# PIP5K8 Phosphatidylinositol 4-phosphate 5-kinase 8, Arabidopsis thaliana

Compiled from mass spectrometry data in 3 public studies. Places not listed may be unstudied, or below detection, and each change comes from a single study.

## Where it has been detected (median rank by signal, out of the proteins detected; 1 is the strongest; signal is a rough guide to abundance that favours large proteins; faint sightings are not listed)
root; #4400 of 7800 (2 studies, 3800 to 4900)

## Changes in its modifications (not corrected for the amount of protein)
S282 and/or S288 phosphorylation (Q8RY89): Arabidopsis thaliana suspension cell cultures; phosphate vs phosphate-starved: 12x higher (n=4)
S282 and/or S288 phosphorylation (Q8RY89): Arabidopsis thaliana suspension cell cultures; phosphite vs phosphate-starved: 7.6x higher (n=3)